## Protein content of untreated rat precision-cut liver slices after 24 h culture [1-337 of 1687]

Precision-cut liver slices are thin, living sections of liver that keep the organ's architecture and cell types and can be cultured for a day or two. Slices from adult Wistar rat livers were cultured for 24 h in Williams' medium E with glucose and gentamicin, without any enzyme added. They serve as the baseline for studies testing enzymes meant to help release extracellular vesicles from the tissue.

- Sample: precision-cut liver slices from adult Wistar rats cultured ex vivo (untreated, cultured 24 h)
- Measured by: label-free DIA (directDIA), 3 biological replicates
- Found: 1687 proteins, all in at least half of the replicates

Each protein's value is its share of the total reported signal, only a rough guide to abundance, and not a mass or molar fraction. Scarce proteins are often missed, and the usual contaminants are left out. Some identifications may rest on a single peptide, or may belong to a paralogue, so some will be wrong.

symbol,accession,name,amount (%)
Cps1,P07756,"Carbamoyl-phosphate synthase [ammonia], mitochondrial",4.8
Gsta3,P04904,Glutathione S-transferase alpha-3,1.7
Atp5f1a,P15999,"ATP synthase F(1) complex subunit alpha, mitochondrial",1.5
Atp5f1b,P10719,"ATP synthase F(1) complex catalytic subunit beta, mitochondrial",1.4
Hmgcs2,P22791,"Hydroxymethylglutaryl-CoA synthase, mitochondrial",1.4
Bhmt,O09171,Betaine--homocysteine S-methyltransferase 1,1.3
Cat,P04762,Catalase,1.3
Ca3,P14141,Carbonic anhydrase 3,1.2
Aldh2,P11884,"Aldehyde dehydrogenase, mitochondrial",1.2
Gstm1,P04905,Glutathione S-transferase Mu 1,1.2
Glud1,P10860,"Glutamate dehydrogenase 1, mitochondrial",1.1
Aldob,P00884,Fructose-bisphosphate aldolase B,1
Ass1,P09034,Argininosuccinate synthase,0.95
Actb,P60711,"Actin, cytoplasmic 1",0.86
Adh1,P06757,Alcohol dehydrogenase 1,0.83
Krt8,Q10758,"Keratin, type II cytoskeletal 8",0.71
Rida,P52759,2-iminobutanoate/2-iminopropanoate deaminase,0.7
Tst,P24329,Thiosulfate sulfurtransferase,0.69
Mdh2,P04636,"Malate dehydrogenase, mitochondrial",0.68
Slc27a5,Q9ES38,Long-chain fatty acid transport protein 5,0.68
Mgst1,P08011,Microsomal glutathione S-transferase 1,0.68
Ephx1,P07687,Epoxide hydrolase 1,0.66
Aldh6a1,Q02253,"Methylmalonate-semialdehyde/malonate-semialdehyde dehydrogenase [acylating], mitochondrial",0.66
Gstm2,P08010,Glutathione S-transferase Mu 2,0.66
Slc25a5,Q09073,ADP/ATP translocase 2,0.64
Fabp1,P02692,"Fatty acid-binding protein, liver",0.63
Otc,P00481,"Ornithine transcarbamylase, mitochondrial",0.63
H4c2,P62804,Histone H4,0.62
Acaa2,P13437,"3-ketoacyl-CoA thiolase, mitochondrial",0.62
Rgn,Q03336,Regucalcin,0.6
Ldha,P04642,L-lactate dehydrogenase A chain,0.59
Hbb,P02091,Hemoglobin subunit beta-1,0.58
Gsta1,P00502,Glutathione S-transferase alpha-1,0.55
Acsl5,O88813,Long-chain-fatty-acid--CoA ligase 5,0.52
Uox,P09118,Uricase,0.51
Cyp2d10,P12939,Cytochrome P450 2D10,0.5
Pc,P52873,"Pyruvate carboxylase, mitochondrial",0.5
Hsp90b1,Q66HD0,Endoplasmin,0.46
Ak2,P29410,"Adenylate kinase 2, mitochondrial",0.45
Prdx1,Q63716,Peroxiredoxin-1,0.44
H3-3b,P84245,Histone H3.3,0.43
Pdia3,P11598,Protein disulfide-isomerase A3,0.42
Hadh,Q9WVK7,"Hydroxyacyl-coenzyme A dehydrogenase, mitochondrial",0.42
Aldh9a1,Q9JLJ3,4-trimethylaminobutyraldehyde dehydrogenase,0.42
Cyp2c55,P33273,Cytochrome P450 2C55,0.41
Aldh4a1,P0C2X9,"Delta-1-pyrroline-5-carboxylate dehydrogenase, mitochondrial",0.39
Hspa1a/Hspa1b,P0DMW0,Heat shock 70 kDa protein 1A,0.39
Cth,P18757,Cystathionine gamma-lyase,0.39
Krt18,Q5BJY9,"Keratin, type I cytoskeletal 18",0.38
Baat,Q63276,Bile acid-CoA:amino acid N-acyltransferase,0.38
Hsd17b10,O70351,3-hydroxyacyl-CoA dehydrogenase type-2,0.37
Hspd1,P63039,"60 kDa heat shock protein, mitochondrial",0.37
Ddt,P80254,D-dopachrome decarboxylase,0.37
Acsl1,P18163,Long-chain-fatty-acid--CoA ligase 1,0.36
H2ac18,P0CC09,Histone H2A type 2-A,0.36
Got2,P00507,"Aspartate aminotransferase, mitochondrial",0.35
Mt-co2,P00406,Cytochrome c oxidase subunit 2,0.34
Ugt2b17,P08542,UDP-glucuronosyltransferase 2B17,0.34
Bdh1,P29147,"D-beta-hydroxybutyrate dehydrogenase, mitochondrial",0.34
Slc25a3,P16036,Solute carrier family 25 member 3,0.34
Calr,P18418,Calreticulin,0.33
Aldh1l1,P28037,Cytosolic 10-formyltetrahydrofolate dehydrogenase,0.33
Hspa5,P06761,Endoplasmic reticulum chaperone BiP,0.33
Ahcy,P10760,Adenosylhomocysteinase,0.33
Pon3,Q68FP2,Serum paraoxonase/lactonase 3,0.32
Arg1,P07824,Arginase-1,0.31
Rdh7,P55006,Retinol dehydrogenase 7,0.31
Dmgdh,Q63342,"Dimethylglycine dehydrogenase, mitochondrial",0.3
Comt,P22734,Catechol O-methyltransferase,0.3
Fbp1,P19112,"Fructose-1,6-bisphosphatase 1",0.29
Hsp90ab1,P34058,Heat shock protein HSP 90-beta,0.29
Eef1a1,P62630,Elongation factor 1-alpha 1,0.29
Mat1a,P13444,S-adenosylmethionine synthase isoform type-1,0.29
Hsd17b4,P97852,Peroxisomal multifunctional enzyme type 2,0.27
Aldh3a2,P30839,Aldehyde dehydrogenase family 3 member A2,0.27
Mdh1,O88989,"Malate dehydrogenase, cytoplasmic",0.27
Echs1,P14604,"Enoyl-CoA hydratase, mitochondrial",0.27
Etfa,P13803,"Electron transfer flavoprotein subunit alpha, mitochondrial",0.26
Hspa8,P63018,Heat shock cognate 71 kDa protein,0.26
Idh1,P41562,Isocitrate dehydrogenase [NADP] cytoplasmic,0.25
Trap1,Q5XHZ0,"Heat shock protein 75 kDa, mitochondrial",0.25
Hspa9,P48721,"Stress-70 protein, mitochondrial",0.24
Acat1,P17764,"Acetyl-CoA acetyltransferase, mitochondrial",0.24
Pklr,P12928,Pyruvate kinase PKLR,0.23
Abhd14b,Q6DGG1,Putative protein-lysine deacylase ABHD14B,0.23
Tuba1a,P68370,Tubulin alpha-1A chain,0.22
Phb1,P67779,Prohibitin 1,0.22
Pebp1,P31044,Phosphatidylethanolamine-binding protein 1,0.22
Decr1,Q64591,"2,4-dienoyl-CoA reductase [(3E)-enoyl-CoA-producing], mitochondrial",0.22
Atp5f1c,P35435,"ATP synthase F(1) complex subunit gamma, mitochondrial",0.22
Cyb5a,P00173,Cytochrome b5,0.22
Ivd,P12007,"Isovaleryl-CoA dehydrogenase, mitochondrial",0.21
Uqcrc2,P32551,"Cytochrome b-c1 complex subunit 2, mitochondrial",0.21
Phb2,Q5XIH7,Prohibitin-2,0.21
Acadm,P08503,"Medium-chain specific acyl-CoA dehydrogenase, mitochondrial",0.21
Acox2,P97562,Peroxisomal acyl-coenzyme A oxidase 2,0.21
Hadhb,Q60587,"Trifunctional enzyme subunit beta, mitochondrial",0.21
Akr1c9,P23457,3-alpha-hydroxysteroid dehydrogenase,0.21
Ubb/Rps27a/Uba52/…,P0CG51,Polyubiquitin-B,0.2
P4hb,P04785,Protein disulfide-isomerase,0.2
Fah,P25093,Fumarylacetoacetase,0.2
Eef2,P05197,Elongation factor 2,0.2
Hba1,P01946,Hemoglobin subunit alpha-1/2,0.2
Aldh1a1,P51647,Aldehyde dehydrogenase 1A1,0.19
Chdh,Q6UPE0,"Choline dehydrogenase, mitochondrial",0.19
Tkt,P50137,Transketolase,0.19
Ces1d,P16303,Carboxylesterase 1D,0.19
Cyp2b3,P13107,Cytochrome P450 2B3,0.19
Ugt1a1,Q64550,UDP-glucuronosyltransferase 1A1,0.18
Etfb,Q68FU3,Electron transfer flavoprotein subunit beta,0.18
Prdx6,O35244,Peroxiredoxin-6,0.18
Atp5po,Q06647,"ATP synthase peripheral stalk subunit OSCP, mitochondrial",0.18
Atp5mf,D3ZAF6,"ATP synthase F(0) complex subunit f, mitochondrial",0.18
Krt19,Q63279,"Keratin, type I cytoskeletal 19",0.18
Acadl,P15650,"Long-chain specific acyl-CoA dehydrogenase, mitochondrial",0.18
Rpn2,P25235,Dolichyl-diphosphooligosaccharide--protein glycosyltransferase subunit 2,0.17
Rpn1,P07153,Dolichyl-diphosphooligosaccharide--protein glycosyltransferase subunit 1,0.17
Lap3,Q68FS4,Cytosol aminopeptidase,0.17
Nit2,Q497B0,Omega-amidase NIT2,0.17
Etfdh,Q6UPE1,"Electron transfer flavoprotein-ubiquinone oxidoreductase, mitochondrial",0.17
Sdc4,P34901,Syndecan-4,0.17
Hspe1,P26772,"10 kDa heat shock protein, mitochondrial",0.17
Maob,P19643,Amine oxidase [flavin-containing] B,0.17
Vdac1,Q9Z2L0,Non-selective voltage-gated ion channel VDAC1,0.17
Fasn,P12785,Fatty acid synthase,0.17
Pdia6,Q63081,Protein disulfide-isomerase A6,0.16
Q00715,Q00715,Histone H2B type 1,0.16
Gsta2,P04903,Glutathione S-transferase alpha-2,0.16
Rpsa,P38983,Small ribosomal subunit protein uS2,0.16
Prdx5,Q9R063,"Peroxiredoxin-5, mitochondrial",0.16
Echdc3,Q3MIE0,"Enoyl-CoA hydratase domain-containing protein 3, mitochondrial",0.16
Cyp2a1,P11711,Cytochrome P450 2A1,0.16
Eno1,P04764,Alpha-enolase,0.15
Tubb5,P69897,Tubulin beta-5 chain,0.15
Slc25a4,Q05962,ADP/ATP translocase 1,0.15
Pgm1,P38652,Phosphoglucomutase-1,0.15
Tkfc,Q4KLZ6,Triokinase/FMN cyclase,0.15
Selenbp1,Q8VIF7,Methanethiol oxidase,0.15
Rack1,P63245,Small ribosomal subunit protein RACK1,0.15
Cox6c2,P11951,Cytochrome c oxidase subunit 6C-2,0.15
Hsd17b2,Q62730,Estradiol 17-beta-dehydrogenase 2,0.15
Tf,P12346,Serotransferrin,0.15
Hadha,Q64428,"Trifunctional enzyme subunit alpha, mitochondrial",0.15
Pdha1,P26284,"Pyruvate dehydrogenase E1 component subunit alpha, somatic form, mitochondrial",0.15
Acaa1a,P21775,"3-ketoacyl-CoA thiolase A, peroxisomal",0.15
Sardh,Q64380,"Sarcosine dehydrogenase, mitochondrial",0.14
Aadat,Q64602,"Kynurenine/alpha-aminoadipate aminotransferase, mitochondrial",0.14
Sod2,P07895,"Superoxide dismutase [Mn], mitochondrial",0.14
Agxt2,Q64565,"Alanine--glyoxylate aminotransferase 2, mitochondrial",0.14
Amacr,P70473,Alpha-methylacyl-CoA racemase,0.14
Hsd11b1,P16232,11-beta-hydroxysteroid dehydrogenase 1,0.14
Eif4a2,Q5RKI1,Eukaryotic initiation factor 4A-II,0.14
Srd5a1,P24008,3-oxo-5-alpha-steroid 4-dehydrogenase 1,0.14
P11517,P11517,Hemoglobin subunit beta-2,0.14
Tas2r3,Q67ET7,Taste receptor type 2 member 3,0.13
Atp5pb,P19511,"ATP synthase peripheral stalk subunit b, mitochondrial",0.13
Ehhadh,P07896,Peroxisomal bifunctional enzyme,0.13
Gapdh,P04797,Glyceraldehyde-3-phosphate dehydrogenase,0.13
Cox4i1,P10888,"Cytochrome c oxidase subunit 4 isoform 1, mitochondrial",0.13
Gpx1,P04041,Glutathione peroxidase 1,0.13
Akr1a1,P51635,Aldo-keto reductase family 1 member A1,0.13
Pygl,P09811,"Glycogen phosphorylase, liver form",0.13
Rps4x,P62703,Small ribosomal subunit protein eS4,0.13
Slc25a20,P97521,Mitochondrial carnitine/acylcarnitine carrier protein,0.13
A1i3,P14046,Alpha-1-inhibitor 3,0.12
Aldh7a1,Q64057,Alpha-aminoadipic semialdehyde dehydrogenase,0.12
Cyp4a2,P20816,Cytochrome P450 4A2,0.12
Aldoa,P05065,Fructose-bisphosphate aldolase A,0.12
Rps3,P62909,Small ribosomal subunit protein uS3,0.12
Fmo5,Q8K4C0,Flavin-containing monooxygenase 5,0.12
Suox,Q07116,"Sulfite oxidase, mitochondrial",0.12
Q63010,Q63010,Liver carboxylesterase B-1,0.12
Pecr,Q9WVK3,Peroxisomal trans-2-enoyl-CoA reductase,0.12
Cltc,P11442,Clathrin heavy chain 1,0.12
Myh9,Q62812,Myosin-9,0.11
Ogdh,Q5XI78,2-oxoglutarate dehydrogenase complex component E1,0.11
Cyp2d4,Q64680,Cytochrome P450 2D4,0.11
Aifm1,Q9JM53,"Apoptosis-inducing factor 1, mitochondrial",0.11
Actn4,Q9QXQ0,Alpha-actinin-4,0.11
Cyp2d3,P12938,Cytochrome P450 2D3,0.11
Pcbd1,P61459,Pterin-4-alpha-carbinolamine dehydratase,0.11
Ugdh,O70199,UDP-glucose 6-dehydrogenase,0.11
Cyp2d1,P10633,Cytochrome P450 2D1,0.11
Gstt2,P30713,Glutathione S-transferase theta-2,0.11
Fmo3,Q9EQ76,Flavin-containing monooxygenase 3,0.11
Auh,F1LU71,"Methylglutaconyl-CoA hydratase, mitochondrial",0.11
Hsd17b13,Q5M875,17-beta-hydroxysteroid dehydrogenase 13,0.11
Pgrmc1,P70580,Membrane-associated progesterone receptor component 1,0.11
Sord,P27867,Sorbitol dehydrogenase,0.11
Vcp,P46462,Transitional endoplasmic reticulum ATPase,0.1
Ech1,Q62651,"Delta(3,5)-Delta(2,4)-dienoyl-CoA isomerase, mitochondrial",0.1
Mif,P30904,Macrophage migration inhibitory factor,0.1
Cyb5r3,P20070,NADH-cytochrome b5 reductase 3,0.1
Kyat3,Q58FK9,Kynurenine--oxoglutarate transaminase 3,0.1
Por,P00388,NADPH--cytochrome P450 reductase,0.1
Cyp2d26,P10634,Cytochrome P450 2D26,0.1
Qdpr,P11348,Dihydropteridine reductase,0.1
Rdh16,P50170,Retinol dehydrogenase 16,0.099
Acadvl,P45953,"Very long-chain specific acyl-CoA dehydrogenase, mitochondrial",0.098
Tuba4a,Q5XIF6,Tubulin alpha-4A chain,0.098
Pgd,P85968,"6-phosphogluconate dehydrogenase, decarboxylating",0.098
Cycs,P62898,"Cytochrome c, somatic",0.098
Dhcr7,Q9Z2Z8,7-dehydrocholesterol reductase,0.097
Gulo,P10867,L-gulonolactone oxidase,0.097
Ddost,Q641Y0,Dolichyl-diphosphooligosaccharide--protein glycosyltransferase 48 kDa subunit,0.097
Dpys,Q63150,Dihydropyrimidinase,0.096
Canx,P35565,Calnexin,0.096
Gdi2,P50399,Rab GDP dissociation inhibitor beta,0.096
Gstz1,P57113,Maleylacetoacetate isomerase,0.095
Anxa6,P48037,Annexin A6,0.095
Maoa,P21396,Amine oxidase [flavin-containing] A,0.095
Nsdhl,Q5PPL3,"Sterol-4-alpha-carboxylate 3-dehydrogenase, decarboxylating",0.095
Cyp2c11,P08683,Cytochrome P450 2C11,0.094
Fgb,P14480,Fibrinogen beta chain,0.093
Eci1,P23965,"Enoyl-CoA delta isomerase 1, mitochondrial",0.093
Uqcrc1,Q68FY0,"Cytochrome b-c1 complex subunit 1, mitochondrial",0.093
Gnmt,P13255,Glycine N-methyltransferase,0.093
Gpd1,O35077,"Glycerol-3-phosphate dehydrogenase [NAD(+)], cytoplasmic",0.092
Abat,P50554,"4-aminobutyrate aminotransferase, mitochondrial",0.092
Sdha,Q920L2,"Succinate dehydrogenase [ubiquinone] flavoprotein subunit, mitochondrial",0.092
Ugt2b1,P09875,UDP-glucuronosyltransferase 2B1,0.092
Haao,P46953,"3-hydroxyanthranilate 3,4-dioxygenase",0.091
Cnnm4,P0C588,Metal transporter CNNM4,0.091
Slc27a2,P97524,Long-chain fatty acid transport protein 2,0.091
Khk,Q02974,Ketohexokinase,0.091
Ugt2b15,P36511,UDP-glucuronosyltransferase 2B15,0.089
Uqcrfs1,P20788,"Cytochrome b-c1 complex subunit Rieske, mitochondrial",0.089
Hpd,P32755,4-hydroxyphenylpyruvate dioxygenase,0.087
Fgg,P02680,Fibrinogen gamma chain,0.086
Dld,Q6P6R2,"Dihydrolipoyl dehydrogenase, mitochondrial",0.085
Dlst,Q01205,"Dihydrolipoyllysine-residue succinyltransferase component of 2-oxoglutarate dehydrogenase complex, mitochondrial",0.084
Slc25a15,A0A0G2K309,Mitochondrial ornithine transporter 1,0.084
Vim,P31000,Vimentin,0.083
Acads,P15651,"Short-chain specific acyl-CoA dehydrogenase, mitochondrial",0.083
Oat,P04182,"Ornithine aminotransferase, mitochondrial",0.082
Asl,P20673,Argininosuccinate lyase,0.082
Tufm,P85834,"Elongation factor Tu, mitochondrial",0.082
Acadsb,P70584,"Short/branched chain specific acyl-CoA dehydrogenase, mitochondrial",0.082
Lman1,Q62902,Protein ERGIC-53,0.082
Ftcd,O88618,Formimidoyltransferase-cyclodeaminase,0.081
Dpp4,P14740,Dipeptidyl peptidase 4,0.081
Hsd17b11,Q6AYS8,Estradiol 17-beta-dehydrogenase 11,0.081
Hmgcl,P97519,"Hydroxymethylglutaryl-CoA lyase, mitochondrial",0.081
Aox3,Q5QE80,Aldehyde oxidase 3,0.081
Glyctk,Q0VGK3,Glycerate kinase,0.081
Fh,P14408,"Fumarate hydratase, mitochondrial",0.081
Ak4,Q9WUS0,"Adenylate kinase 4, mitochondrial",0.08
Rpl8,P62919,Large ribosomal subunit protein uL2,0.08
Csad,Q64611,Cysteine sulfinic acid decarboxylase,0.08
Hsd3b5,P27364,NADPH-dependent 3-keto-steroid reductase Hsd3b5,0.08
Slc25a11,P97700,Mitochondrial 2-oxoglutarate/malate carrier protein,0.079
Hnrnpk,P61980,Heterogeneous nuclear ribonucleoprotein K,0.076
Rpl18,P12001,Large ribosomal subunit protein eL18,0.076
Apob,Q7TMA5,Apolipoprotein B-100,0.076
Tubb4b,Q6P9T8,Tubulin beta-4B chain,0.075
Tmt1b,Q562C4,Thiol S-methyltransferase TMT1B,0.075
Fdps,P05369,Farnesyl pyrophosphate synthase,0.075
Hal,P21213,Histidine ammonia-lyase,0.074
Vdac3,Q9R1Z0,Non-selective voltage-gated ion channel VDAC3,0.074
Dhtkd1,Q4KLP0,2-oxoadipate dehydrogenase complex component E1,0.073
Rps9,P29314,Small ribosomal subunit protein uS4,0.073
Pccb,P07633,"Propionyl-CoA carboxylase beta chain, mitochondrial",0.073
Ywhaq,P68255,14-3-3 protein theta,0.073
Rpl13,P41123,Large ribosomal subunit protein eL13,0.073
Aox1,Q9Z0U5,Aldehyde oxidase 1,0.072
Cmbl,Q7TP52,Carboxymethylenebutenolidase homolog,0.072
Sfxn1,Q63965,Sideroflexin-1,0.072
Atp5f1d,P35434,"ATP synthase F(1) complex subunit delta, mitochondrial",0.071
Pah,P04176,Phenylalanine-4-hydroxylase,0.071
Pdia4,P38659,Protein disulfide-isomerase A4,0.071
Dlat,P08461,"Dihydrolipoyllysine-residue acetyltransferase component of pyruvate dehydrogenase complex, mitochondrial",0.071
Arf1,P84079,ADP-ribosylation factor 1,0.071
Acot2,O55171,"Acyl-coenzyme A thioesterase 2, mitochondrial",0.07
Crp,P48199,C-reactive protein,0.069
Ppib,P24368,Peptidyl-prolyl cis-trans isomerase B,0.069
Hnrnpa2b1,A7VJC2,Heterogeneous nuclear ribonucleoproteins A2/B1,0.069
Bckdha,P11960,"2-oxoisovalerate dehydrogenase subunit alpha, mitochondrial",0.069
Hibadh,P29266,"3-hydroxyisobutyrate dehydrogenase, mitochondrial",0.069
Hsp90aa1,P82995,Heat shock protein HSP 90-alpha,0.069
Glul,P09606,Glutamine synthetase,0.069
Cox7a2,P35171,"Cytochrome c oxidase subunit 7A2, mitochondrial",0.069
Aspdh,Q5I0J9,Aspartate dehydrogenase domain-containing protein,0.068
Ndufs1,Q66HF1,"NADH-ubiquinone oxidoreductase 75 kDa subunit, mitochondrial",0.068
Rps16,P62250,Small ribosomal subunit protein uS9,0.068
Sod1,P07632,Superoxide dismutase [Cu-Zn],0.068
Vdac2,P81155,Non-selective voltage-gated ion channel VDAC2,0.068
Arhgdia,Q5XI73,Rho GDP-dissociation inhibitor 1,0.068
Prdx4,Q9Z0V5,Peroxiredoxin-4,0.068
Gstk1,P24473,Glutathione S-transferase kappa 1,0.068
Cct4,Q7TPB1,T-complex protein 1 subunit delta,0.067
Rps18,P62271,Small ribosomal subunit protein uS13,0.067
Fga,P06399,Fibrinogen alpha chain,0.067
Pgk1,P16617,Phosphoglycerate kinase 1,0.066
Park7,O88767,Parkinson disease protein 7 homolog,0.066
Gstp1,P04906,Glutathione S-transferase P,0.066
Cyp2c6,P05178,Cytochrome P450 2C6,0.065
Rpl11,P62914,Large ribosomal subunit protein uL5,0.065
Esd,B0BNE5,S-formylglutathione hydrolase,0.065
Suclg1,P13086,"Succinate--CoA ligase [ADP/GDP-forming] subunit alpha, mitochondrial",0.064
Snd1,Q66X93,Staphylococcal nuclease domain-containing protein 1,0.064
Clu,P05371,Clusterin,0.064
Rpl14,Q63507,Large ribosomal subunit protein eL14,0.064
Gckr,Q07071,Glucokinase regulatory protein,0.064
Adk,Q64640,Adenosine kinase,0.063
Gsta4,P14942,Glutathione S-transferase alpha-4,0.063
Rps2,P27952,Small ribosomal subunit protein uS5,0.063
Acox3,Q63448,Peroxisomal acyl-coenzyme A oxidase 3,0.062
Sdhb,P21913,"Succinate dehydrogenase [ubiquinone] iron-sulfur subunit, mitochondrial",0.062
C3,P01026,Complement C3,0.062
Eef1g,Q68FR6,Elongation factor 1-gamma,0.062
Rpl6,P21533,Large ribosomal subunit protein eL6,0.062
Ugt2b7,Q62789,UDP-glucuronosyltransferase 2B7,0.062
Rps15a,P62246,Small ribosomal subunit protein uS8,0.062
Rpl15,P61314,Large ribosomal subunit protein eL15,0.061
Tpi1,P48500,Triosephosphate isomerase,0.061
Acox1,P07872,Peroxisomal acyl-coenzyme A oxidase 1,0.061
Acad11,B3DMA2,Acyl-CoA dehydrogenase family member 11,0.06
Gda,Q9WTT6,Guanine deaminase,0.06
Nit1,Q7TQ94,Deaminated glutathione amidase,0.06
Aldh1b1,Q66HF8,"Aldehyde dehydrogenase X, mitochondrial",0.06
Rpl12,P23358,Large ribosomal subunit protein uL11,0.06
Fahd2a,B2RYW9,"Oxaloacetate tautomerase Fahd2a, mitochondrial",0.06
Mogs,O88941,Mannosyl-oligosaccharide glucosidase,0.06
Sec31a,Q9Z2Q1,Protein transport protein Sec31A,0.059
Ssr4,Q07984,Translocon-associated protein subunit delta,0.059
Cct3,Q6P502,T-complex protein 1 subunit gamma,0.059
Nme2,P19804,Nucleoside diphosphate kinase B,0.059
Ppia,P10111,Peptidyl-prolyl cis-trans isomerase A,0.059
Eci2,Q5XIC0,Enoyl-CoA delta isomerase 2,0.059
Atp5me,P29419,"ATP synthase F(0) complex subunit e, mitochondrial",0.058
Hpx,P20059,Hemopexin,0.058
Cpq,Q6IRK9,Carboxypeptidase Q,0.058
Rps14,P13471,Small ribosomal subunit protein uS11,0.058
Aco2,Q9ER34,"Aconitate hydratase, mitochondrial",0.058
Hsd17b6,O54753,17-beta-hydroxysteroid dehydrogenase type 6,0.057
Pdhb,P49432,"Pyruvate dehydrogenase E1 component subunit beta, mitochondrial",0.057
Ugt1a6,P08430,UDP-glucuronosyltransferase 1A6,0.056

The most abundant proteins are typical of hepatocytes: urea-cycle enzymes (carbamoyl-phosphate synthase 1, argininosuccinate synthase, ornithine transcarbamylase), mitochondrial ATP synthase, and detoxifying enzymes such as glutathione S-transferases, catalase and epoxide hydrolase. Hemoglobin comes from blood left in the tissue. One of the animals was female and the rest male.